# lin-36 (Protein lin-36) in Caenorhabditis elegans

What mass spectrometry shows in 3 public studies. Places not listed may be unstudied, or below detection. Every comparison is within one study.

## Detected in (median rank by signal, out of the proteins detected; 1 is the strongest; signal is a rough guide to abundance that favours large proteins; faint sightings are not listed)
• young adult: rank 3200 of 5400 (1 study)

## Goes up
• insoluble protein aggregates from Caenorhabditis elegans | day 6 vs day 0, wild type | 3.9x (n=3)
• whole Caenorhabditis elegans worms | ufd-3 mutant vs wild type | 1.6x (n=3)

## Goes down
• 1-day-old adult Caenorhabditis elegans wild-type worms | cisplatin (300 ug/ml, 6 h) vs untreated | 1.8x (n=4)
• 1-day-old adult Caenorhabditis elegans sek-1 mutant worms | cisplatin (300 ug/ml, 6 h) vs untreated, in sek-1 mutants | 1.5x (n=4)